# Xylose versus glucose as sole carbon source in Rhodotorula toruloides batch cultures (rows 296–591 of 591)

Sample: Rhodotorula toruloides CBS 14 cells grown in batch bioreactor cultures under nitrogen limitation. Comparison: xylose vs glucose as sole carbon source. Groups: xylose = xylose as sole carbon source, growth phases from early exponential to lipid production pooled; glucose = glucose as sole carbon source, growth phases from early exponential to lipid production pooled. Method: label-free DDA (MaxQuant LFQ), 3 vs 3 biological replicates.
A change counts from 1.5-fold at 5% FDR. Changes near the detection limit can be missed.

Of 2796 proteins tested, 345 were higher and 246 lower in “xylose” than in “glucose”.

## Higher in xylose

| gene name | description | factor | same direction in | q |
| --- | --- | --- | --- | --- |
| RHTO_08048 | glucan 1,3-beta-glucosidase | 2.3-fold | 3/3 | 9e-05 |
| RHTO_03917 | 3-oxoacyl-(Acyl-carrier-protein) reductase | 2.2-fold | 3/3 | 0.0004 |
| RHTO_06403 | Regulator of volume decrease after cellular swelling-domain containing protein | 2.2-fold | 3/3 | 0.005 |
| RHTO_05817 | Thioredoxin Trp26 family protein | 2.2-fold | 3/3 | 0.0002 |
| RHTO_01882 | Amino acid transporter | 2.2-fold | 3/3 | 0.003 |
| RHTO_07724 | Haloacid dehalogenase | 2.2-fold | 3/3 | 0.0002 |
| RHTO_07663 | Glyoxylate reductase | 2.2-fold | 3/3 | 2e-05 |
| RHTO_00308 | Ankyrin repeat protein | 2.2-fold | 3/3 | 0.002 |
| RHTO_01923 | MFS transporter, sugar transporter | 2.2-fold | 3/3 | 0.001 |
| RHTO_02105 | Dipeptidyl-peptidase V | 2.2-fold | 3/3 | 1e-05 |
| RHTO_00119 | aldehyde dehydrogenase (NAD(+)) | 2.2-fold | 3/3 | 0.001 |
| RHTO_00582 | Histone chaperone domain CHZ domain protein | 2.2-fold | 3/3 | 0.005 |
| RHTO_00604 | Uncharacterized protein | 2.2-fold | 3/3 | 0.01 |
| RHTO_01308 | Carbohydrate esterase family 9 protein | 2.2-fold | 3/3 | 4e-05 |
| RHTO_02519 | Alcohol dehydrogenase | 2.2-fold | 3/3 | 0.0002 |
| RHTO_03348 | 3-oxoacyl-[acyl-carrier-protein] reductase | 2.2-fold | 3/3 | 0.0003 |
| RHTO_04071 | NAD-dependent epimerase/dehydratase | 2.1-fold | 3/3 | 0.008 |
| RHTO_01778 | 5-coumarate-CoA ligase | 2.1-fold | 3/3 | 0.003 |
| RHTO_05228 | SCP2 sterol-binding domain containing protein | 2.1-fold | 3/3 | 0.0004 |
| RHTO_00737 | Phosphodiesterase | 2.1-fold | 3/3 | 0.0002 |
| RHTO_06974 | Aminotransferase, classes I and II | 2.1-fold | 3/3 | 0.0004 |
| RHTO_00759 | Guanylate kinase | 2.1-fold | 3/3 | 7e-05 |
| RHTO_05404 | Phenylacetyl-CoA ligase | 2.1-fold | 3/3 | 0.001 |
| RHTO_06930 | Mitochondrial peroxiredoxin 6, 1-Cys peroxiredoxin | 2.1-fold | 3/3 | 8e-06 |
| RHTO_02573 | Peptidyl-prolyl cis-trans isomerase | 2.1-fold | 3/3 | 0.0005 |
| RHTO_07686 | linoleate 8R-lipoxygenase | 2-fold | 3/3 | 5e-05 |
| RHTO_05114 | triacylglycerol lipase | 2-fold | 3/3 | 0.002 |
| RHTO_07695 | Hit-like protein involved in cell-cycle regulation | 2-fold | 3/3 | 0.0003 |
| RHTO_02605 | L-lactate dehydrogenase (cytochrome) | 2-fold | 3/3 | 0.002 |
| RHTO_04275 | 2-nitropropane dioxygenase | 2-fold | 3/3 | 0.001 |
| RHTO_01906 | Het-c2 protein | 2-fold | 3/3 | 4e-05 |
| RHTO_06833 | Cytochrome P450, family 3, subfamily A | 2-fold | 3/3 | 0.006 |
| RHTO_00551 | 1-(5-phosphoribosyl)-5-[(5-phosphoribosylamino)methylideneamino] imidazole-4-carboxamide isomerase | 2-fold | 3/3 | 7e-05 |
| RHTO_07234 | Phytanoyl-CoA dioxygenase family protein | 2-fold | 3/3 | 0.008 |
| RHTO_04246 | Short-chain dehydrogenase/reductase SDR family protein | 2-fold | 3/3 | 0.002 |
| RHTO_07308 | Aldose 1-epimerase | 2-fold | 3/3 | 7e-05 |
| RHTO_04298 | Enoyl-CoA hydratase/isomerase family protein | 2-fold | 3/3 | 0.01 |
| RHTO_01654 | Aldehyde Dehydrogenase | 2-fold | 3/3 | 3e-05 |
| RHTO_00300 | Peroxisomal 3-ketoacyl-CoA thiolase | 2-fold | 3/3 | 3e-05 |
| RHTO_02581 | Histone H1 | 2-fold | 3/3 | 0.002 |
| RHTO_02478 | Ornithine cyclodeaminase | 2-fold | 3/3 | 0.01 |
| RHTO_06288 | ABC metal ion transporter, putative | 2-fold | 3/3 | 4e-05 |
| RHTO_05261 | V-type proton ATPase subunit F | 2-fold | 3/3 | 0.0007 |
| RHTO_00004 | NEDD8-conjugating enzyme UBC12 | 2-fold | 3/3 | 0.001 |
| RHTO_04940 | Glutathione S-transferase kappa | 2-fold | 3/3 | 0.004 |
| RHTO_05208 | Cytochrome c | 2-fold | 3/3 | 0.0003 |
| RHTO_01338 | Profilin | 2-fold | 3/3 | 0.001 |
| RHTO_07480 | Phosphoenolpyruvate carboxykinase (ATP) | 2-fold | 3/3 | 9e-05 |
| RHTO_05036 | Phosphoglycerate mutase | 1.9-fold | 3/3 | 0.0001 |
| RHTO_01686 | 5-methyltetrahydropteroyltriglutamate-homocysteine S-methyltransferase | 1.9-fold | 3/3 | 3e-05 |
| RHTO_06900 | Metallo-beta-lactamase domain containing protein | 1.9-fold | 3/3 | 0.002 |
| RHTO_07799 | Exopolyphosphatase | 1.9-fold | 3/3 | 0.01 |
| RHTO_04876 | Glucosamine 6-phosphate N-acetyltransferase | 1.9-fold | 3/3 | 7e-05 |
| RHTO_06080 | MFS monosaccharide transporter | 1.9-fold | 3/3 | 0.001 |
| RHTO_04104 | Diamine N-acetyltransferase | 1.9-fold | 3/3 | 0.0004 |
| RHTO_06292 | NADH:ubiquinone oxidoreductase, B12 subunit | 1.9-fold | 3/3 | 0.01 |
| RHTO_07596 | Cofilin | 1.9-fold | 3/3 | 0.001 |
| RHTO_06575 | NmrA-like domain containing protein | 1.9-fold | 3/3 | 0.001 |
| RHTO_06581 | Multifunctional beta-oxidation protein | 1.9-fold | 3/3 | 1e-05 |
| RHTO_04893 | Uncharacterized protein | 1.9-fold | 3/3 | 0.002 |
| RHTO_01370 | Catalase | 1.9-fold | 3/3 | 0.005 |
| RHTO_00898 | Dual specificity phosphatase ibp1 | 1.9-fold | 3/3 | 0.003 |
| RHTO_02952 | 5-oxoprolinase | 1.9-fold | 3/3 | 0.0001 |
| RHTO_02861 | GDSL Lipase/Acylhydrolase family protein | 1.9-fold | 3/3 | 9e-05 |
| RHTO_01657 | Flavin-containing monooxygenase | 1.9-fold | 3/3 | 0.0005 |
| RHTO_06319 | Beta-lactamase | 1.9-fold | 3/3 | 0.0007 |
| RHTO_06193 | Peroxidase | 1.9-fold | 3/3 | 6e-05 |
| RHTO_00613 | Alpha-mannosidase | 1.8-fold | 3/3 | 2e-05 |
| RHTO_03603 | Peroxisomal biogenesis factor 11 | 1.8-fold | 3/3 | 0.0004 |
| RHTO_07703 | Glutathione hydrolase | 1.8-fold | 3/3 | 0.003 |
| RHTO_02467 | Uncharacterized protein | 1.8-fold | 3/3 | 0.01 |
| RHTO_06544 | Beta-catenin-like protein 1 | 1.8-fold | 3/3 | 0.02 |
| RHTO_06858 | amidase | 1.8-fold | 3/3 | 0.0003 |
| RHTO_02449 | RhoA GTPase effector DIA/Diaphanous | 1.8-fold | 2/2 | 0.04 |
| RHTO_04751 | Protein of integral membrane protein, Mpv17/PMP23 family | 1.8-fold | 3/3 | 0.01 |
| RHTO_07985 | Haloacid dehalogenase-like hydrolase domain containing protein | 1.8-fold | 3/3 | 0.002 |
| RHTO_03559 | S-(hydroxymethyl)glutathione dehydrogenase | 1.8-fold | 3/3 | 0.0002 |
| RHTO_05680 | Aldehyde dehydrogenase | 1.8-fold | 3/3 | 7e-05 |
| RHTO_04971 | Medium-chain specific acyl-CoA dehydrogenase, mitochondrial | 1.8-fold | 3/3 | 0.0002 |
| RHTO_04330 | 4-amino-5-hydroxymethyl-2-methylpyrimidine phosphate synthase | 1.8-fold | 3/3 | 0.006 |
| RHTO_06458 | Endoplasmic reticulum protein | 1.8-fold | 3/3 | 7e-05 |
| RHTO_01206 | Peroxisomal carrier protein, adenine nucleotide transporter | 1.8-fold | 3/3 | 0.002 |
| RHTO_00542 | Short-chain dehydrogenase/reductase 3 | 1.8-fold | 3/3 | 0.002 |
| RHTO_04355 | Glutamate carboxypeptidase II | 1.8-fold | 3/3 | 5e-05 |
| RHTO_06480 | Rhodocoxin reductase | 1.8-fold | 3/3 | 0.0002 |
| RHTO_01470 | Peroxisomal dehydratase | 1.8-fold | 3/3 | 0.0001 |
| RHTO_05876 | Maleylacetoacetate isomerase | 1.8-fold | 3/3 | 0.0007 |
| RHTO_02401 | Rho GDP-dissociation inhibitor | 1.8-fold | 3/3 | 0.0005 |
| RHTO_04030 | Calmodulin | 1.8-fold | 3/3 | 0.0003 |
| RHTO_00907 | Protein transport protein SEC22 | 1.7-fold | 3/3 | 0.004 |
| RHTO_00901 | Protein disulfide-isomerase | 1.7-fold | 3/3 | 0.0007 |
| RHTO_04434 | 2-deoxyglucose-6-phosphatase | 1.7-fold | 3/3 | 7e-05 |
| RHTO_06931 | AMMECR1 domain containing protein | 1.7-fold | 3/3 | 0.02 |
| RHTO_05983 | Myosin regulatory light chain cdc4 | 1.7-fold | 3/3 | 2e-05 |
| RHTO_00531 | Golgi SNAP receptor complex member 1 | 1.7-fold | 3/3 | 0.005 |
| RHTO_01726 | Phosphoglycerate mutase family protein | 1.7-fold | 3/3 | 0.0007 |
| RHTO_02504 | (2E,6E)-farnesyl diphosphate synthase | 1.7-fold | 3/3 | 0.01 |
| RHTO_01633 | Zinc-binding alcohol dehydrogenase | 1.7-fold | 3/3 | 4e-05 |
| RHTO_00191 | Thioredoxin-like protein 5 | 1.7-fold | 3/3 | 0.0007 |
| RHTO_05712 | Beta-1,3-mannanase | 1.7-fold | 3/3 | 0.004 |
| RHTO_07625 | mRNA stability protein | 1.7-fold | 3/3 | 0.007 |
| RHTO_05689 | C6 transcription factor | 1.7-fold | 3/3 | 0.005 |
| RHTO_06040 | chitin deacetylase | 1.7-fold | 3/3 | 0.007 |
| RHTO_03657 | Very-long-chain (3R)-3-hydroxyacyl-CoA dehydratase | 1.7-fold | 3/3 | 0.0004 |
| RHTO_00874 | Heparinase II/III family protein | 1.7-fold | 3/3 | 0.007 |
| RHTO_00212 | Tenascin XB | 1.7-fold | 3/3 | 0.007 |
| RHTO_02385 | thioredoxin-dependent peroxiredoxin | 1.7-fold | 3/3 | 9e-05 |
| RHTO_04549 | Translation initiation factor eIF-1 | 1.7-fold | 3/3 | 0.002 |
| RHTO_07118 | 3-ketoacyl-coA thiolase peroxisomal A | 1.7-fold | 3/3 | 0.0002 |
| RHTO_01405 | Calcium binding protein 39 | 1.7-fold | 3/3 | 0.002 |
| RHTO_06526 | Autophagy-related protein | 1.7-fold | 3/3 | 0.02 |
| RHTO_04521 | Tetratricopeptide repeat containing protein | 1.7-fold | 3/3 | 0.004 |
| RHTO_05325 | Vacuolar-sorting protein SNF7 | 1.7-fold | 3/3 | 0.02 |
| RHTO_03062 | alcohol dehydrogenase | 1.7-fold | 3/3 | 0.002 |
| RHTO_00771 | Quinone oxidoreductase | 1.7-fold | 3/3 | 0.0007 |
| RHTO_03086 | Macro domain containing protein | 1.7-fold | 3/3 | 0.006 |
| RHTO_08159 | non-specific serine/threonine protein kinase | 1.7-fold | 3/3 | 0.001 |
| RHTO_07425 | Acetolactate synthase | 1.7-fold | 3/3 | 0.007 |
| RHTO_03317 | Uncharacterized protein | 1.7-fold | 3/3 | 0.002 |
| RHTO_07522 | Phytase | 1.7-fold | 3/3 | 0.001 |
| RHTO_01460 | Clathrin assembly protein ap47 | 1.6-fold | 3/3 | 0.02 |
| RHTO_07026 | GDP/GTP exchange factor Sec2p | 1.6-fold | 3/3 | 0.04 |
| RHTO_00681 | Centromere/kinetochore protein ZW10 | 1.6-fold | 3/3 | 0.006 |
| RHTO_01203 | Metacaspase CasA | 1.6-fold | 3/3 | 0.002 |
| RHTO_01591 | Integral membrane protein, DUF1295 family protein | 1.6-fold | 3/3 | 0.002 |
| RHTO_01809 | Striatin-related protein | 1.6-fold | 3/3 | 0.004 |
| RHTO_02512 | ADP-ribose pyrophosphatase | 1.6-fold | 3/3 | 0.0002 |
| RHTO_05742 | Prefoldin domain protein | 1.6-fold | 3/3 | 0.04 |
| RHTO_05392 | Kynurenine formamidase | 1.6-fold | 3/3 | 0.0008 |
| RHTO_02970 | Zinc finger, RING-type domain containing protein | 1.6-fold | 3/3 | 0.02 |
| RHTO_07051 | MHYT domain signaling protein | 1.6-fold | 3/3 | 0.004 |
| RHTO_07622 | Esterase, SGNH hydrolase-type | 1.6-fold | 3/3 | 0.02 |
| RHTO_03762 | Ubiquitin-conjugating enzyme E2 H | 1.6-fold | 3/3 | 0.008 |
| RHTO_07071 | Proteinase inhibitor domain containing protein | 1.6-fold | 3/3 | 0.02 |
| RHTO_02299 | Putative actin-binding protein | 1.6-fold | 3/3 | 0.007 |
| RHTO_00659 | Protein tyrosine phosphatase | 1.6-fold | 3/3 | 0.0003 |
| RHTO_00309 | SUMO-conjugating enzyme UBC9 | 1.6-fold | 3/3 | 0.03 |
| RHTO_06853 | ADP-ribosylation factor-like protein 1 | 1.6-fold | 3/3 | 0.001 |
| RHTO_01166 | Peroxisomal membrane protein Pmp47 | 1.6-fold | 3/3 | 0.02 |
| RHTO_04241 | Exocyst complex component sec6 | 1.6-fold | 2/2 | 0.04 |
| RHTO_03042 | Eukaryotic translation initiation factor 3 30 kDa subunit | 1.6-fold | 3/3 | 0.03 |
| RHTO_03470 | Zinc-binding oxidoreductase | 1.6-fold | 3/3 | 0.004 |
| RHTO_00414 | D-lactate dehydratase | 1.6-fold | 3/3 | 0.0003 |
| RHTO_05514 | Phytanoyl-CoA dioxygenase family protein | 1.6-fold | 3/3 | 0.006 |
| RHTO_00710 | Glutathione S-transferase | 1.6-fold | 3/3 | 3e-05 |
| RHTO_03880 | Zinc-binding alcohol dehydrogenase | 1.6-fold | 3/3 | 0.04 |
| RHTO_05441 | Alpha/beta hydrolase | 1.6-fold | 3/3 | 0.0007 |
| RHTO_07427 | mannan endo-1,4-beta-mannosidase | 1.6-fold | 3/3 | 0.0002 |
| RHTO_00408 | Proline iminopeptidase | 1.6-fold | 3/3 | 0.0001 |
| RHTO_02796 | Viral A-type inclusion protein repeat containing protein | 1.6-fold | 3/3 | 0.006 |
| RHTO_05407 | Probable enoyl-CoA hydratase, mitochondrial | 1.6-fold | 3/3 | 0.0004 |
| RHTO_02080 | Molybdopterin synthase/thiamin biosynthesis sulfur carrier, beta-grasp protein | 1.6-fold | 3/3 | 0.02 |
| RHTO_07665 | Glycerol-3-phosphate dehydrogenase | 1.6-fold | 3/3 | 0.0002 |
| RHTO_05052 | ATPase, AFG1-like protein | 1.6-fold | 3/3 | 0.01 |
| RHTO_05386 | Protein phosphatase | 1.6-fold | 3/3 | 0.009 |
| RHTO_05732 | Beta-flanking protein | 1.6-fold | 3/3 | 0.0004 |
| RHTO_04137 | E2 ubiquitin-conjugating enzyme | 1.6-fold | 3/3 | 0.02 |
| RHTO_04906 | Endonuclease | 1.6-fold | 3/3 | 0.004 |
| RHTO_07773 | phosphoglycerate mutase (2,3-diphosphoglycerate-dependent) | 1.5-fold | 3/3 | 0.0004 |
| RHTO_00180 | Protein polybromo-1 | 1.5-fold | 3/3 | 0.009 |
| RHTO_03046 | Fructose-1,6-bisphosphatase | 1.5-fold | 3/3 | 4e-05 |
| RHTO_01563 | Serine/threonine protein kinase Chk1 | 1.5-fold | 3/3 | 0.03 |
| RHTO_01677 | Memo-related protein | 1.5-fold | 3/3 | 0.01 |
| RHTO_05884 | Endonuclease/exonuclease/phosphatase family protein | 1.5-fold | 2/2 | 0.03 |
| RHTO_07916 | Conserved oligomeric Golgi complex subunit 5 | 1.5-fold | 3/3 | 0.01 |
| RHTO_05039 | Glycogen debranching enzyme | 1.5-fold | 3/3 | 0.0001 |
| RHTO_05313 | 5-oxoprolinase | 1.5-fold | 3/3 | 0.03 |
| RHTO_00822 | Protein of pyridoxal phosphate phosphatase-related family | 1.5-fold | 3/3 | 0.0003 |
| RHTO_03874 | Gly-Xaa carboxypeptidase | 1.5-fold | 3/3 | 0.0004 |
| RHTO_01168 | Cytochrome b5 type b (Outer mitochondrial membrane) | 1.5-fold | 3/3 | 0.0003 |
| RHTO_06079 | Glutaryl-CoA dehydrogenase | 1.5-fold | 3/3 | 0.01 |
| RHTO_02705 | Regulator of G protein signaling superfamily protein | 1.5-fold | 3/3 | 0.007 |
| RHTO_02930 | Proteophosphoglycan 5 | 1.5-fold | 3/3 | 0.003 |
| RHTO_02978 | Plasma membrane protein | 1.5-fold | 3/3 | 0.0004 |
| RHTO_04525 | Chaperone regulator | 1.5-fold | 3/3 | 0.03 |
| RHTO_01440 | Glutamate decarboxylase | 1.5-fold | 3/3 | 0.002 |
| RHTO_00370 | Wos2 protein | 1.5-fold | 3/3 | 0.001 |
| RHTO_07779 | ADP-ribosylation factor | 1.5-fold | 3/3 | 0.002 |
| RHTO_03535 | Uncharacterized protein | 1.5-fold | 3/3 | 0.01 |
| RHTO_02110 | Selenoprotein O | 1.5-fold | 3/3 | 0.003 |
| RHTO_05478 | NMT1/THI5-like domain containing protein | 1.5-fold | 3/3 | 0.0007 |

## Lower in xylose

| symbol | protein | factor | same direction in | q |
| --- | --- | --- | --- | --- |
| RHTO_06625 | Ribonucleoprotein | 1.7-fold | 3/3 | 1e-05 |
| RHTO_01057 | Pentafunctional AROM polypeptide | 1.7-fold | 3/3 | 1e-05 |
| RHTO_08045 | Branched-chain-amino-acid aminotransferase | 1.7-fold | 3/3 | 5e-05 |
| RHTO_00535 | Ribosomal protein S35, mitochondrial protein | 1.7-fold | 3/3 | 0.0003 |
| RHTO_00800 | Periodic tryptophan protein 2 | 1.7-fold | 3/3 | 0.004 |
| RHTO_03599 | Nucleolar essential protein 1 | 1.7-fold | 3/3 | 0.001 |
| RHTO_02628 | Pyruvate carboxylase | 1.7-fold | 3/3 | 9e-05 |
| RHTO_00280 | Imidazole glycerol phosphate synthase hisHF | 1.7-fold | 3/3 | 4e-05 |
| RHTO_01975 | AB hydrolase-1 domain-containing protein | 1.7-fold | 3/3 | 0.03 |
| RHTO_04703 | Ammonium-dependent carbamoyl phosphate synthetase | 1.7-fold | 3/3 | 1e-05 |
| RHTO_01267 | Large ribosomal subunit protein mL43 | 1.7-fold | 3/3 | 0.0003 |
| RHTO_01695 | Adenosylhomocysteinase | 1.7-fold | 3/3 | 9e-06 |
| RHTO_04517 | GNAT family acetyltransferase | 1.7-fold | 3/3 | 0.0002 |
| RHTO_07611 | Uncharacterized protein | 1.7-fold | 3/3 | 0.006 |
| RHTO_00410 | 50S ribosomal protein l15 | 1.7-fold | 3/3 | 0.0007 |
| RHTO_06236 | Ribosome biogenesis protein NSA2 homolog | 1.7-fold | 3/3 | 0.003 |
| RHTO_03435 | Preprotein translocase subunit YidC | 1.7-fold | 3/3 | 0.003 |
| RHTO_05057 | U3 small nucleolar RNA-associated protein MPP10 | 1.7-fold | 3/3 | 0.002 |
| RHTO_05756 | 50S ribosomal protein l17 | 1.7-fold | 3/3 | 0.0002 |
| RHTO_01151 | Ribosomal RNA-processing protein 43 | 1.7-fold | 3/3 | 0.006 |
| RHTO_07373 | Neuroguidin-like protein | 1.7-fold | 3/3 | 0.008 |
| RHTO_04588 | Mitochondrial import inner membrane translocase subunit TIM44 | 1.6-fold | 3/3 | 4e-05 |
| RHTO_07970 | Mtf2-like C-terminal domain-containing protein | 1.6-fold | 3/3 | 0.02 |
| RHTO_04566 | ketol-acid reductoisomerase (NADP(+)) | 1.6-fold | 3/3 | 0.0003 |
| RHTO_05723 | Translation protein SH3-like domain protein | 1.6-fold | 3/3 | 0.0009 |
| RHTO_04192 | Terpene cyclase/mutase family member | 1.6-fold | 3/3 | 0.008 |
| RHTO_03468 | 50S ribosomal protein l1 | 1.6-fold | 3/3 | 0.0005 |
| RHTO_07157 | Ribosome biogenesis protein RLP24 | 1.6-fold | 3/3 | 0.002 |
| RHTO_04610 | DUF155 domain-containing protein | 1.6-fold | 3/3 | 0.02 |
| RHTO_01942 | Armadillo-type fold domain containing protein | 1.6-fold | 3/3 | 0.006 |
| RHTO_03111 | Transducin family protein/WD-40 repeat family protein | 1.6-fold | 3/3 | 0.002 |
| RHTO_02144 | Small ribosomal subunit protein uS5m | 1.6-fold | 3/3 | 0.003 |
| RHTO_06728 | 60S ribosome subunit biogenesis protein NIP7 | 1.6-fold | 3/3 | 0.001 |
| RHTO_06326 | ornithine carbamoyltransferase | 1.6-fold | 3/3 | 0.0002 |
| RHTO_00388 | NADH:ubiquinone reductase (non-electrogenic) | 1.6-fold | 3/3 | 5e-05 |
| RHTO_08022 | GrpE protein homolog | 1.6-fold | 3/3 | 0.0004 |
| RHTO_05312 | Nucleolar GTP-binding protein | 1.6-fold | 3/3 | 0.02 |
| RHTO_03970 | 50S ribosomal protein l22 | 1.6-fold | 3/3 | 0.0008 |
| RHTO_08151 | 40S ribosomal protein s29 | 1.6-fold | 3/3 | 0.002 |
| RHTO_00205 | biotin synthase | 1.6-fold | 3/3 | 0.0002 |
| RHTO_05999 | Sidoreflexin | 1.6-fold | 3/3 | 0.0002 |
| RHTO_01398 | Ribosome assembly protein Noc2 | 1.6-fold | 3/3 | 0.0008 |
| RHTO_07590 | Mitochondrial NAD+ transporter | 1.6-fold | 3/3 | 0.006 |
| RHTO_01833 | Uncharacterized protein | 1.6-fold | 3/3 | 0.0009 |
| RHTO_01920 | Sulfide:quinone oxidoreductase, mitochondrial | 1.6-fold | 3/3 | 3e-05 |
| RHTO_02988 | C-1-tetrahydrofolate synthase, cytoplasmic | 1.6-fold | 3/3 | 3e-05 |
| RHTO_07286 | Ribosome assembly factor mrt4 | 1.6-fold | 3/3 | 0.001 |
| RHTO_06010 | 40S ribosomal protein s23 | 1.6-fold | 3/3 | 0.03 |
| RHTO_02088 | Mitochondrial large ribosomal subunit YmL35 | 1.6-fold | 3/3 | 0.0002 |
| RHTO_03462 | Proteophosphoglycan ppg4 | 1.6-fold | 3/3 | 0.01 |
| RHTO_02923 | Small ribosomal subunit protein mS33 | 1.6-fold | 3/3 | 0.0006 |
| RHTO_05794 | Pre-rrna processing protein Utp22 | 1.6-fold | 3/3 | 0.01 |
| RHTO_00494 | ATP-dependent 6-phosphofructokinase | 1.6-fold | 3/3 | 2e-05 |
| RHTO_01774 | ATP-dependent rrna helicase rrp3 | 1.6-fold | 3/3 | 0.009 |
| RHTO_01027 | Aspartate aminotransferase | 1.6-fold | 3/3 | 4e-05 |
| RHTO_06991 | Dolichyl-diphosphooligosaccharide--protein glycosyltransferase subunit OST2 | 1.6-fold | 3/3 | 0.04 |
| RHTO_07484 | Conserved oligomeric Golgi complex subunit 6 | 1.6-fold | 3/3 | 0.03 |
| RHTO_00336 | Uncharacterized protein | 1.6-fold | 3/3 | 0.01 |
| RHTO_04709 | Small ribosomal subunit protein bS18m | 1.6-fold | 3/3 | 0.01 |
| RHTO_03543 | Acetyltransferase component of pyruvate dehydrogenase complex | 1.6-fold | 3/3 | 3e-05 |
| RHTO_02162 | Bystin | 1.6-fold | 3/3 | 0.001 |
| RHTO_05011 | 40S ribosomal protein S3 | 1.6-fold | 3/3 | 7e-05 |
| RHTO_03968 | 60S ribosomal protein L8 | 1.6-fold | 3/3 | 1e-05 |
| RHTO_07763 | Anthranilate phosphoribosyltransferase | 1.6-fold | 3/3 | 0.001 |
| RHTO_06248 | 40S ribosomal protein s22 | 1.6-fold | 3/3 | 0.0001 |
| RHTO_01506 | ATP-dependent rna helicase dob1 | 1.6-fold | 3/3 | 0.006 |
| RHTO_07823 | U3 small nucleolar RNA-associated protein 6 | 1.6-fold | 2/2 | 0.02 |
| YTM1 | Ribosome biogenesis protein YTM1 | 1.6-fold | 3/3 | 0.01 |
| RHTO_01307 | MFS transporter, siderophore-iron:H+ symporter | 1.6-fold | 3/3 | 0.002 |
| TSF1 | Elongation factor Ts, mitochondrial | 1.6-fold | 3/3 | 9e-05 |
| RHTO_06766 | Large ribosomal subunit protein eL42 | 1.6-fold | 3/3 | 0.04 |
| RHTO_07058 | Mitochondrial intermembrane space import and assembly protein 40 | 1.6-fold | 3/3 | 0.002 |
| RHTO_01754 | Pyruvate dehydrogenase X component | 1.6-fold | 3/3 | 9e-05 |
| RHTO_01852 | Pyruvate dehydrogenase E1 component subunit alpha | 1.6-fold | 3/3 | 3e-05 |
| RHTO_07066 | Succinate dehydrogenase assembly factor 2, mitochondrial | 1.6-fold | 3/3 | 0.03 |
| RHTO_04912 | Mitochondrial genome maintenance protein MGM101 | 1.6-fold | 3/3 | 0.0008 |
| RHTO_03928 | threonine synthase | 1.6-fold | 3/3 | 9e-05 |
| RHTO_07993 | Mitochondrial protein | 1.6-fold | 3/3 | 0.008 |
| RHTO_03380 | Uncharacterized protein | 1.6-fold | 3/3 | 0.0005 |
| RHTO_02616 | O-acetylhomoserine aminocarboxypropyltransferase | 1.6-fold | 3/3 | 0.008 |
| RHTO_03220 | Mitochondrial ribosomal small-subunit protein Mrp51 | 1.6-fold | 3/3 | 0.0007 |
| RHTO_06019 | RNA helicase | 1.6-fold | 3/3 | 0.01 |
| RHTO_06113 | Cysteine synthase 1 | 1.6-fold | 3/3 | 9e-05 |
| RHTO_02759 | asparagine synthase (glutamine-hydrolyzing) | 1.6-fold | 3/3 | 0.0004 |
| RHTO_05035 | 60S ribosomal protein l43 | 1.6-fold | 3/3 | 0.0005 |
| RHTO_05342 | DNA-directed RNA polymerases I, II, and III subunit RPABC1 | 1.5-fold | 3/3 | 0.03 |
| RHTO_02358 | ornithine aminotransferase | 1.5-fold | 3/3 | 0.0002 |
| RHTO_01759 | Large ribosomal subunit protein mL46 | 1.5-fold | 3/3 | 0.001 |
| RHTO_00144 | Translation initiation factor eIF2B subunit delta | 1.5-fold | 3/3 | 0.01 |
| NOP7 | Pescadillo homolog | 1.5-fold | 3/3 | 0.0006 |
| RHTO_06703 | Mitochondrial carrier protein, GTP/GDP transporter | 1.5-fold | 3/3 | 7e-05 |
| RHTO_06190 | 60S ribosomal protein L27 | 1.5-fold | 3/3 | 2e-05 |
| RHTO_03795 | Malic enzyme | 1.5-fold | 3/3 | 0.0002 |
| RHTO_00469 | 60S ribosomal protein l34 | 1.5-fold | 3/3 | 0.02 |
| RHTO_02924 | Amidophosphoribosyltransferase | 1.5-fold | 3/3 | 0.002 |
| RHTO_08004 | Glutamate--tRNA ligase, mitochondrial | 1.5-fold | 3/3 | 0.004 |
| RHTO_05126 | Uncharacterized protein | 1.5-fold | 3/3 | 0.008 |
| RHTO_06769 | assimilatory sulfite reductase (NADPH) | 1.5-fold | 3/3 | 0.0001 |
| RHTO_01240 | 50S ribosomal protein l13 | 1.5-fold | 3/3 | 0.0008 |
| RHTO_05194 | Importin beta-4 subunit | 1.5-fold | 3/3 | 0.0001 |
| RHTO_04114 | 60S ribosomal protein l18 | 1.5-fold | 3/3 | 5e-05 |
| RHTO_04611 | Translation initiation factor eIF-4E | 1.5-fold | 3/3 | 0.02 |
| RHTO_05776 | tRNA specific adenosine deaminase | 1.5-fold | 3/3 | 0.05 |
| RHTO_07914 | Uncharacterized protein | 1.5-fold | 3/3 | 0.03 |
| RHTO_07815 | Cyclin-dependent protein kinase | 1.5-fold | 3/3 | 0.03 |
| RHTO_07640 | Large ribosomal subunit protein uL29m | 1.5-fold | 3/3 | 0.005 |
| RHTO_02577 | 60S ribosomal protein l23 | 1.5-fold | 3/3 | 9e-05 |
| RHTO_00091 | GTP-binding protein LepA | 1.5-fold | 3/3 | 0.009 |
| RHTO_01252 | sterol 22-desaturase | 1.5-fold | 3/3 | 0.01 |
| RHTO_05768 | Isocitrate lyase | 1.5-fold | 3/3 | 0.003 |
| RHTO_01017 | 40S ribosomal protein s5 | 1.5-fold | 3/3 | 3e-05 |
| RHTO_00762 | Protein MAK16 | 1.5-fold | 3/3 | 0.003 |
| RHTO_03332 | DNA-directed RNA polymerase I subunit RPA49 | 1.5-fold | 3/3 | 0.009 |
| RHTO_05684 | DnaJ family protein | 1.5-fold | 3/3 | 0.004 |
| RHTO_07244 | Mitochondrial small subunit ribosomal protein S28 | 1.5-fold | 3/3 | 0.006 |